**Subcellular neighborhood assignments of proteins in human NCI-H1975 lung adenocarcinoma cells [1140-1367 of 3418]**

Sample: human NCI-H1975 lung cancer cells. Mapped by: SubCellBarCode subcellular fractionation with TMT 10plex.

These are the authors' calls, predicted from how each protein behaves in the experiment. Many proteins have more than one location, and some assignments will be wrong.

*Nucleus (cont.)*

| gene | note |
| --- | --- |
| BOD1L1 |  |
| BPTF |  |
| BRCA1 |  |
| BRD1 |  |
| BRD2 |  |
| BRD3 |  |
| BRD4 |  |
| BRD7 |  |
| BRD8 |  |
| BRIP1 |  |
| BRIX1 |  |
| BRMS1L |  |
| BRSK1 |  |
| BRWD1 |  |
| BRWD3 |  |
| BSPRY | UniProt gives cytoplasm and membrane |
| BTAF1 |  |
| BTBD1 | UniProt gives cytoplasm |
| BTBD16 |  |
| BTBD2 | UniProt gives cytoplasm |
| BTD | UniProt gives secreted and extracellular space |
| BUB3 |  |
| BUD13 |  |
| BYSL |  |
| C11orf98 |  |
| C12orf43 |  |
| C14orf93 | UniProt gives secreted |
| C15orf39 |  |
| C16orf87 |  |
| C16orf96 |  |
| C18orf21 |  |
| C19orf47 |  |
| C19orf53 |  |
| C19orf57 |  |
| C1D |  |
| C1RL | UniProt gives secreted |
| C1orf174 |  |
| C1orf52 |  |
| C2CD5 | UniProt gives cytoplasmic vesicle membrane and cytoplasm |
| C2orf42 |  |
| C2orf49 |  |
| C2orf68 |  |
| C3 | UniProt gives secreted and cell surface |
| C5orf63 |  |
| C6orf132 |  |
| C7orf50 |  |
| C8orf33 |  |
| C9orf78 |  |
| C9orf85 |  |
| CABLES1 |  |
| CABP7 | UniProt gives Golgi and cytoplasm |
| CACNA1E | UniProt gives membrane |
| CACTIN |  |
| CACUL1 |  |
| CALR | UniProt gives endoplasmic reticulum and cytoplasm |
| CALU | UniProt gives endoplasmic reticulum and Golgi |
| CASC3 |  |
| CBFA2T2 |  |
| CBLL1 |  |
| CBX1 |  |
| CBX2 |  |
| CBX3 |  |
| CBX4 |  |
| CBX5 |  |
| CBX6 |  |
| CBX8 |  |
| CCAR1 | UniProt gives cytoplasm and perinuclear region |
| CCDC106 |  |
| CCDC110 |  |
| CCDC117 |  |
| CCDC12 |  |
| CCDC137 |  |
| CCDC149 |  |
| CCDC157 |  |
| CCDC158 |  |
| CCDC174 |  |
| CCDC59 |  |
| CCDC71L |  |
| CCDC82 |  |
| CCDC86 |  |
| CCNC |  |
| CCND1 |  |
| CCND3 |  |
| CCNE1 |  |
| CCNE2 |  |
| CCNG1 |  |
| CCNH |  |
| CCNK |  |
| CCNL1 |  |
| CCNL2 |  |
| CCNT1 |  |
| CCNT2 |  |
| CD2BP2 |  |
| CD3EAP |  |
| CD84 | UniProt gives cell membrane |
| CD96 | UniProt gives membrane |
| CDC16 | UniProt gives cytoplasm and cytoskeleton |
| CDC27 |  |
| CDC40 |  |
| CDC42EP5 | UniProt gives endomembrane system and cytoplasm |
| CDC5L |  |
| CDC7 |  |
| CDC73 |  |
| CDCA2 |  |
| CDCA5 |  |
| CDCA7L |  |
| CDCA8 |  |
| CDK11A |  |
| CDK11B |  |
| CDK12 |  |
| CDK13 |  |
| CDK19 |  |
| CDK2AP1 |  |
| CDK7 |  |
| CDK8 |  |
| CDK9 |  |
| CDKN1A |  |
| CDKN1B |  |
| CDKN1C |  |
| CDKN2AIP |  |
| CDKN2AIPNL |  |
| CDNF | UniProt gives secreted |
| CDPF1 |  |
| CDT1 |  |
| CDYL |  |
| CDYL2 |  |
| CEBPB |  |
| CEBPZ |  |
| CENPA |  |
| CENPC |  |
| CENPI |  |
| CENPN |  |
| CENPO |  |
| CENPP |  |
| CENPU |  |
| CENPV |  |
| CENPW |  |
| CENPX |  |
| CEP162 |  |
| CEP170 | UniProt gives cytoplasm and cytoskeleton |
| CEP170B | UniProt gives cytoplasm and cytoskeleton |
| CEP83 | UniProt gives cytoplasm and cytoskeleton |
| CERCAM | UniProt gives endoplasmic reticulum |
| CES2 | UniProt gives endoplasmic reticulum |
| CFDP1 |  |
| CFI | UniProt gives secreted and extracellular space |
| CGGBP1 |  |
| CHAF1B |  |
| CHAMP1 |  |
| CHCHD10 | UniProt gives mitochondrion |
| CHCHD2 |  |
| CHCHD7 | UniProt gives mitochondrion |
| CHD1L |  |
| CHD2 |  |
| CHD3 |  |
| CHD6 |  |
| CHD7 |  |
| CHD8 |  |
| CHD9 |  |
| CHEK2 |  |
| CHERP | UniProt gives cytoplasm and perinuclear region |
| CHFR |  |
| CHI3L1 | UniProt gives secreted and extracellular space |
| CHIA | UniProt gives secreted and cytoplasm |
| CHID1 | UniProt gives secreted and lysosome |
| CHRAC1 |  |
| CHTF18 |  |
| CHTF8 |  |
| CHTOP |  |
| CIC |  |
| CIRBP |  |
| CIZ1 |  |
| CKAP2L | UniProt gives cytoplasm and cytoskeleton |
| CLASRP |  |
| CLK3 |  |
| CLK4 |  |
| CLN5 | UniProt gives lysosome and membrane |
| CLP1 |  |
| CLSPN |  |
| CLUL1 | UniProt gives secreted |
| CMAS |  |
| CMC4 | UniProt gives mitochondrion |
| CMSS1 |  |
| CMTR1 |  |
| CNOT2 |  |
| CNOT3 |  |
| CNPY3 | UniProt gives endoplasmic reticulum |
| CNPY4 | UniProt gives secreted |
| CNTNAP4 | UniProt gives presynaptic cell membrane |
| COA7 | UniProt gives mitochondrion |
| COBL | UniProt gives cell membrane and cytoplasm |
| COIL |  |
| COL12A1 | UniProt gives secreted and extracellular space |
| COL1A1 | UniProt gives secreted and extracellular space |
| COL5A2 | UniProt gives secreted and extracellular space |
| COL6A2 | UniProt gives secreted and extracellular space |
| CORO1C | UniProt gives cell membrane and cell projection |
| CP | UniProt gives secreted |
| CPA4 | UniProt gives secreted |
| CPEB2 | UniProt gives cytoplasm |
| CPEB4 | UniProt gives cytoplasm and cell projection |
| CPOX | UniProt gives mitochondrion |
| CPSF2 |  |
| CPSF4 |  |
| CPSF6 |  |
| CPSF7 |  |
| CRAMP1 |  |
| CREB1 |  |
| CREB5 |  |
| CREBBP |  |
| CRELD2 | UniProt gives endoplasmic reticulum |
| CRH | UniProt gives secreted |
| CRNKL1 |  |
| CRTC2 |  |
| CRTC3 |  |
| CRY1 |  |
| CRY2 |  |
| CRYBG1 |  |
| CRYBG2 |  |
| CS | UniProt gives mitochondrion |
| CSNK1D |  |
| CSNK2A1 |  |
| CSNK2A2 |  |
| CSPP1 | UniProt gives cytoplasm and cytoskeleton |
| CSRP2 |  |
| CSTF1 |  |
| CSTF2 |  |
| CSTF2T |  |